# Homo sapiens PPIH – Peptidyl-prolyl cis-trans isomerase H (entries 1 to 271 of 813)

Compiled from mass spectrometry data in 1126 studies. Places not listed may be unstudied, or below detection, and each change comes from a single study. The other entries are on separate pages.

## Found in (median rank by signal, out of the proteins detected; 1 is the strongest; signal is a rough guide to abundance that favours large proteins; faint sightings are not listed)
- epidermis of skin equivalent | #32 of 3700 (1 study)
- QBI-293 cells | #370 of 7000 (1 study)
- mammary xenograft tumor (Homo sapiens with Mus musculus) | #470 of 8100 (1 study)
- THP-1 cells (Homo sapiens with Semliki Forest virus) | #380 of 4900 (1 study)
- VL-17A cells | #440 of 6100 (1 study)
- HEL cells | #480 of 5500 (1 study)
- THP-1 cells | #470 of 4400 (19 studies, middle half 360 to 880)
- NCI-H660 cells | #690 of 9500 (1 study)
- lymphoma cell lines | #720 of 9100 (1 study)
- HMy2.C1R cells | #700 of 7700 (1 study)
- mobilized peripheral blood CD34+ cells | #810 of 8300 (1 study)
- HEK293 Flp-In cells | #870 of 8400 (1 study)
- THP-1 macrophages | #600 of 4000 (10 studies, middle half 530 to 700)
- MEG-01 cells | #820 of 7300 (2 studies, 640 to 1000)
- LP-1 cells | #900 of 8100 (1 study)
- Merkel cell carcinoma xenograft tumor (Homo sapiens with Mus musculus) | #1000 of 11000 (1 study)
- neurons | #760 of 5800 (1 study)
- Flp-In 293 cells | #880 of 7700 (1 study)
- OCI cells | #550 of 2900 (1 study)
- K562 cells | #800 of 5900 (23 studies, middle half 700 to 1100)
- telencephalic organoids | #800 of 5900 (1 study)
- double-positive cells | #790 of 5800 (1 study)
- leukemic stem/progenitor cells | #930 of 7800 (1 study)
- OPM-2 cells | #960 of 8100 (1 study)
- pluripotent stem cells | #800 of 5600 (1 study)
- Kasumi-1 cells | #740 of 4500 (3 studies, 660 to 1800)
- KM12 cells | #930 of 6700 (1 study)
- THP-1 cells (Homo sapiens with Mycobacterium marinum) | #630 of 3100 (1 study)
- MEL202 R625G-DEG cells | #1000 of 7900 (1 study)
- P12-ICHIKAWA cells | #670 of 3300 (1 study)
- SH-SY5Y cells | #980 of 7100 (15 studies, middle half 760 to 1200)
- trophectoderm-like cells | #1100 of 8600 (1 study)
- MCF7 and T47D cells | #1000 of 7400 (1 study)
- MV4-11 cells | #960 of 6300 (6 studies, 780 to 1800)
- iPSC-derived endothelial cells | #990 of 6700 (1 study)
- brain organoids (Homo sapiens with Oropouche virus) | #880 of 5200 (1 study)
- Ramos cells | #830 of 4500 (5 studies, 720 to 1300)
- neural progenitor cells | #1000 of 6500 (4 studies, 720 to 1200)
- Mast97 cells | #1200 of 8700 (1 study)
- T-ALL cells | #870 of 4800 (2 studies, 690 to 1000)
- nasal mucosa | #800 of 4000 (1 study)
- LM2 cells | #1100 of 7400 (1 study)
- small airway | #660 of 2600 (1 study)
- Jurkat cells | #970 of 5600 (19 studies, middle half 840 to 1200)
- HT-29 cells | #1100 of 7500 (5 studies, 870 to 2200)
- A431 cells | #1000 of 6200 (4 studies, 900 to 1700)
- U937 cells | #980 of 5400 (6 studies, 520 to 1700)
- Ewing sarcoma cells | #1100 of 7300 (1 study)
- MOLT-4 cells | #1000 of 5600 (2 studies, 840 to 1200)
- Huh-7 Lunet cells | #700 of 2700 (1 study)
- skin tumor | #1100 of 6500 (1 study)
- SNU-C5 cells (Homo sapiens with Escherichia coli) | #1300 of 9100 (1 study)
- ventricular zone | #690 of 2600 (1 study)
- U1 cells (Homo sapiens with Human immunodeficiency virus 1) | #1100 of 6400 (1 study)
- MelJuSo cells | #970 of 5000 (2 studies, 680 to 1300)
- Panc-1 cells | #1000 of 5600 (8 studies, middle half 930 to 1400)
- KARPAS-45 cells | #800 of 3400 (1 study)
- iPSC-derived dopaminergic neurons | #1300 of 8800 (1 study)
- HAP1 cells | #1200 of 7000 (12 studies, middle half 1000 to 1500)
- ALL-SIL cells | #800 of 3300 (1 study)
- HSC-6 cells | #800 of 3200 (1 study)
- Huh7 xenograft tumor (Homo sapiens with Mus musculus) | #930 of 4400 (1 study)
- SNU-C5 cells | #1300 of 8000 (1 study)
- A375R cells | #1100 of 5600 (1 study)
- MAST109 cells | #1300 of 8700 (1 study)
- RPMI-8226 cells | #990 of 4900 (3 studies, 950 to 1100)
- HMEC-1 cells | #830 of 3300 (1 study)
- CD34+ hematopoietic stem/progenitor cells | #1200 of 7000 (1 study)
- THP-1 macrophages (Homo sapiens with Vaccinia virus) | #1200 of 7200 (1 study)
- NALM-6 cells | #1300 of 8100 (1 study)
- NT2 cells | #1100 of 6100 (2 studies, 960 to 1300)
- CD4+ T cells | #1300 of 7700 (3 studies, 840 to 1300)
- RC-K8 cells | #1300 of 7800 (1 study)
- KBM-7 cells | #1300 of 7500 (1 study)
- HT-1080 cells | #1100 of 5000 (5 studies, 870 to 1900)
- T2 cells | #1000 of 4700 (1 study)
- A375 cells | #1100 of 5800 (15 studies, middle half 1000 to 1400)
- aortic smooth muscle cells | #1100 of 5300 (1 study)
- HCT-15 cells | #1200 of 5900 (2 studies, 420 to 1900)
- MD55A3 cells | #1300 of 7700 (1 study)
- SK-MEL-2 cells | #1200 of 6600 (1 study)
- ERα-CALUX cells | #1000 of 4700 (1 study)
- HSB-2 cells | #880 of 3300 (1 study)
- cancer cell lines | #1300 of 6900 (2 studies, 660 to 1900)
- AML cells | #1200 of 6000 (3 studies, 1100 to 2600)
- BLM cells | #1300 of 7700 (1 study)
- SeAx cells | #900 of 3500 (1 study)
- 1321N1 cells | #1600 of 11000 (1 study)
- medulloblastoma tumor | #1400 of 8300 (1 study)
- pancreatic cancer cells | #1300 of 7000 (2 studies, 720 to 1900)
- HEK293T cells | #1100 of 5300 (44 studies, middle half 870 to 1400)
- hepatic progenitor cells | #900 of 3400 (1 study)
- RD cells | #1400 of 7700 (2 studies, 940 to 1800)
- SK-MEL-147 cells | #1400 of 8000 (1 study)
- SCC-25 cells | #900 of 3300 (1 study)
- HPB-ALL cells | #900 of 3200 (1 study)
- NBL-S cells | #990 of 3900 (1 study)
- BEAS-2B cells | #1100 of 5100 (2 studies, 670 to 1600)
- CaOV3 cells | #1100 of 5000 (1 study)
- DAOY cells | #1200 of 5900 (2 studies, 920 to 1600)
- LOUCY cells | #970 of 3600 (1 study)
- placenta barrier model | #1300 of 7000 (1 study)
- cancer-associated fibroblasts | #1300 of 6700 (2 studies)
- SF188 cells | #850 of 2800 (1 study)
- HEK293 cells | #1200 of 5900 (48 studies, middle half 850 to 1700)
- LPS141 cells | #1300 of 6600 (1 study)
- SUP-T1 cells | #850 of 2700 (2 studies, 790 to 900)
- prostate cancer cells | #1500 of 8400 (2 studies, 950 to 2000)
- melanoma | #1400 of 7300 (3 studies, 1200 to 2800)
- MDA-MB-231-LM2 cells | #1200 of 5600 (1 study)
- Expi293F cells | #950 of 3400 (1 study)
- NLF cells | #980 of 3600 (1 study)
- synovial fibroblasts | #1300 of 6000 (1 study)
- KCNR cells | #1500 of 8700 (1 study)
- memory T cells | #1200 of 5500 (1 study)
- ME-1 cells | #1300 of 5800 (1 study)
- B-ALL cells | #710 of 1800 (1 study)
- CD4+CCR6+ T cells | #1200 of 5000 (1 study)
- naive T cells | #1200 of 5400 (1 study)
- exocrine pancreas parenchyma | #1300 of 5900 (1 study)
- neural stem cells | #1500 of 8400 (2 studies)
- HL-60 cells | #1200 of 5400 (5 studies, 570 to 1800)
- H441 cells | #1500 of 7600 (3 studies, 1400 to 1800)
- SW620 cells | #1400 of 6500 (5 studies, 1200 to 1900)
- chronic lymphocytic leukemia cells | #1100 of 4000 (2 studies, 750 to 1400)
- nasal epithelium ALI culture | #1100 of 4300 (1 study)
- AC16 cells | #1400 of 6500 (2 studies, 1000 to 1700)
- Burkitt lymphoma tumor | #1200 of 4900 (1 study)
- HUVEC | #1400 of 6500 (5 studies, 1100 to 2300)
- nasal epithelium ALI culture (Homo sapiens with Severe acute respiratory syndrome coronavirus 2) | #1100 of 4300 (1 study)
- LNCaP-abl cells | #750 of 1900 (1 study)
- SK-N-BE(2)-C cells | #1200 of 4700 (1 study)
- CCRF-CEM cells | #1000 of 3600 (1 study)
- U2OS cells | #1200 of 4800 (20 studies, middle half 920 to 1400)
- MDA-MB-468 cells | #1300 of 5600 (5 studies, 820 to 2200)
- brain endothelial cells | #1600 of 8500 (1 study)
- pancreatic tumor epithelium | #980 of 3200 (1 study)
- cortical plate | #890 of 2600 (1 study)
- LM3 cells | #1300 of 5300 (1 study)
- AC16 cells (Homo sapiens with Severe acute respiratory syndrome coronavirus 2) | #1200 of 4400 (1 study)
- colon cancer cells | #1400 of 6100 (1 study)
- A2780 cells | #1400 of 6100 (4 studies, 900 to 2300)
- ChiPS4 cells | #1100 of 3900 (1 study)
- T-REx-293 cells | #1500 of 7100 (2 studies, 1000 to 1900)
- hESC-derived organoids | #1500 of 7200 (1 study)
- urothelial cells (Homo sapiens with BK polyomavirus) | #1500 of 7500 (1 study)
- A431/CCKBR cells | #1100 of 3500 (1 study)
- lung endothelial cells | #1600 of 8500 (1 study)
- peripheral blood mononuclear cells | #1400 of 5900 (5 studies, 1200 to 2000)
- LN-229 cells | #590 of 1100 (1 study)
- LN-18 cells | #860 of 2300 (1 study)
- PANC-1 and stellate cell co-culture | #850 of 2200 (1 study)
- ovarian tumor | #1600 of 7300 (3 studies, 970 to 1800)
- medulloblastoma | #1600 of 7700 (2 studies, 1400 to 1800)
- 293T cells (Homo sapiens with Severe acute respiratory syndrome coronavirus 2) | #1600 of 7600 (1 study)
- MOLM-13 cells | #1600 of 7600 (2 studies, 1100 to 2100)
- Huh7 cells (Homo sapiens with MERS coronavirus) | #1500 of 6900 (1 study)
- CD4+ CAR-T cells | #1300 of 5100 (1 study)
- osteosarcoma cells | #1600 of 7100 (1 study)
- embryoid bodies | #1600 of 7200 (1 study)
- low-grade serous ovarian carcinoma cell lines | #1400 of 5500 (1 study)
- OVCAR-3 cells | #1700 of 8700 (2 studies, 820 to 2600)
- OCI-Ly1 cells | #1700 of 7900 (1 study)
- MOLT-16 cells | #1100 of 3400 (1 study)
- D283 Med cells | #1800 of 9600 (1 study)
- umbilical vein endothelial cells | #1400 of 5400 (5 studies, 980 to 2200)
- iPSC-derived neuronal cells | #1600 of 7600 (1 study)
- MM.1S cells | #1400 of 5600 (8 studies, middle half 1000 to 1700)
- LUHMES cells | #1300 of 4700 (2 studies, 1200 to 1300)
- WM239A cells | #1600 of 7200 (1 study)
- SK-N-BE(2) cells | #1500 of 6600 (2 studies, 1200 to 1900)
- kidney endothelial cells | #1700 of 8500 (1 study)
- urothelial cells | #1600 of 7500 (1 study)
- SUM159PT cells | #1400 of 5600 (5 studies, 990 to 1900)
- PEER cells | #1100 of 3400 (1 study)
- NIH:OVCAR-3 cells | #1300 of 4900 (1 study)
- LX-2 cells | #1600 of 7300 (2 studies)
- PSN1 cells | #1800 of 8900 (1 study)
- Caki-1 cells | #1100 of 3400 (1 study)
- HEL92.1.7 cells | #1500 of 5800 (1 study)
- IGROV1 cells | #1400 of 5200 (1 study)
- 293T cells | #1400 of 5400 (2 studies, 1200 to 1600)
- iPSC-derived cardiomyocyte differentiation culture | #1300 of 4400 (1 study)
- HCT116 cells | #1400 of 5300 (33 studies, middle half 1100 to 1600)
- NCI-H1568 cells | #1600 of 7200 (1 study)
- HaCaT cells (Homo sapiens with Human alphaherpesvirus 1) | #1500 of 5800 (1 study)
- NCH82 cells | #980 of 2600 (1 study)
- Huh1 cells | #1500 of 5900 (2 studies, 1200 to 1700)
- iPSC-derived midbrain progenitor cells | #1600 of 6700 (1 study)
- JJN-3 cells | #1800 of 8400 (1 study)
- HMC3 cells | #1700 of 8100 (2 studies, 860 to 2600)
- giant cell tumor of bone cells | #1600 of 7000 (1 study)
- A-498 cells | #1400 of 5300 (2 studies, 1200 to 1600)
- KURAMOCHI cells | #1400 of 5100 (1 study)
- SK-MEL-28 cells | #2000 of 11000 (1 study)
- MCF-7 cells | #1400 of 5200 (26 studies, middle half 1100 to 2000)
- hepatocyte-like cells | #1100 of 3300 (1 study)
- HEK293A cells | #1300 of 4400 (1 study)
- blood | #1100 of 3400 (1 study)
- PNT1A cells | #1400 of 5300 (1 study)
- OECM-1 cells | #1600 of 6700 (1 study)
- MIA PaCa-2 cells | #1400 of 5200 (11 studies, middle half 1000 to 1800)
- monocyte-derived macrophages | #1500 of 5800 (5 studies, 1100 to 3000)
- JeKo-1 cells | #1500 of 5500 (1 study)
- epidermis | #1000 of 2600 (1 study)
- cerebral organoids | #1600 of 6100 (7 studies, 820 to 2300)
- SW480 cells | #1600 of 6700 (8 studies, middle half 1500 to 1800)
- cardiac endothelial cells | #1800 of 8400 (1 study)
- fibroblasts (Homo sapiens with Human betaherpesvirus 5) | #1700 of 6900 (1 study)
- EBC-1 cells | #1400 of 5000 (2 studies, 1200 to 1600)
- SW48 cells | #1200 of 3400 (1 study)
- ECRF24 cells | #1200 of 3300 (1 study)
- SK-N-SH cells (Homo sapiens with Severe acute respiratory syndrome coronavirus 2) | #1400 of 4600 (1 study)
- intestinal organoid monolayers (Homo sapiens with microbial community) | #1600 of 6300 (1 study)
- TIG-3 cells | #1600 of 6700 (1 study)
- stem cell-derived cerebral organoids | #1500 of 5600 (1 study)
- induced pluripotent stem cells | #1700 of 7300 (17 studies, middle half 1500 to 2500)
- RCC4 cells | #1600 of 6300 (1 study)
- 22Rv1 cells | #1400 of 5100 (8 studies, middle half 1100 to 1700)
- OVSAHO cells | #1400 of 5000 (1 study)
- glioma stem cells | #1900 of 8500 (2 studies, 1600 to 2200)
- SW1463 cells | #1900 of 8600 (1 study)
- SK-BR-3 cells | #1500 of 5600 (3 studies, 1500 to 1800)
- AMO-1 cells | #1300 of 3900 (2 studies, 820 to 1700)
- LS180 cells | #2100 of 11000 (1 study)
- U-87 MG cells | #1500 of 5200 (4 studies, 340 to 2100)
- germinal vesicle oocytes | #1600 of 6000 (1 study)
- SKM-1 cells | #1600 of 6000 (1 study)
- NCI-H23 cells | #1600 of 6100 (2 studies, 1300 to 1900)
- pancreatic duct-like organoids | #1500 of 5200 (2 studies, 1300 to 1700)
- BxPC-3 cells | #990 of 2400 (1 study)
- CHME3 cells | #1300 of 3800 (1 study)
- UT-7 cells | #1600 of 5900 (1 study)
- cultured cancer cells | #1900 of 8300 (1 study)
- OCI-AML2 cells | #1500 of 5200 (2 studies, 690 to 2300)
- low-density neutrophils | #1200 of 3200 (1 study)
- EGI-1 cells | #1600 of 5800 (1 study)
- HPDE cells | #1000 of 2500 (1 study)
- ES-2 cells | #1400 of 4800 (1 study)
- UM-UC-3 cells | #1300 of 4100 (2 studies, 1200 to 1500)
- H1299 cells | #1800 of 7300 (3 studies, 1300 to 1900)
- Calu-3 cells (Homo sapiens with Severe acute respiratory syndrome coronavirus 2) | #1800 of 7400 (3 studies, 1700 to 3100)
- 2-cell embryo | #1600 of 6100 (1 study)
- platelets | #1200 of 3500 (3 studies, 1000 to 2600)
- liver endothelial cells | #1900 of 8400 (1 study)
- C1R cells | #990 of 2200 (1 study)
- colon organoids | #1500 of 4800 (2 studies, 1300 to 1600)
- endothelial colony forming cells | #1900 of 8300 (1 study)
- Huh7 cells (Homo sapiens with Severe acute respiratory syndrome coronavirus 2) | #1600 of 5900 (2 studies, 1200 to 2100)
- ACHN cells | #1200 of 3400 (1 study)
- A549 cells (Homo sapiens with Simian adenovirus Y25 with Severe acute respiratory syndrome coronavirus 2) | #1700 of 6400 (1 study)
- pelvis | #1600 of 5400 (1 study)
- BT-474 cells | #1700 of 6100 (3 studies, 1300 to 1700)
- JHOC-5 cells | #1800 of 6900 (2 studies, 1600 to 1900)
- blood outgrowth endothelial cells | #1900 of 8300 (1 study)
- teratoma | #1200 of 3400 (1 study)
- MDA-MB-231 cells | #1500 of 4700 (35 studies, middle half 1200 to 1700)
- SW1990 cells | #1800 of 7000 (1 study)
- colorectal cancer organoids | #1700 of 6300 (2 studies, 1300 to 2100)
- iPSC-derived midbrain dopaminergic neurons | #1800 of 6800 (2 studies, 830 to 2700)
- H460 cells | #1500 of 4800 (2 studies, 1000 to 1900)
- pancreatic stroma | #1600 of 5300 (1 study)
- esophagus | #1700 of 5900 (2 studies, 1500 to 1800)
- PLB-985 cells | #1700 of 5900 (1 study)
- embryonic stem cells | #1800 of 7100 (6 studies, 920 to 2100)
- T24 cells | #1600 of 5700 (3 studies, 1300 to 2100)
- ARPE-19 cells | #1800 of 6600 (2 studies, 1400 to 2100)
- PC-3 cells | #1800 of 6600 (8 studies, middle half 1100 to 2200)
- SEM cells | #2000 of 8100 (1 study)
- GSC456 glioblastoma stem cells | #1800 of 7000 (1 study)
- CD8+ CAR-T cells | #1700 of 6400 (1 study)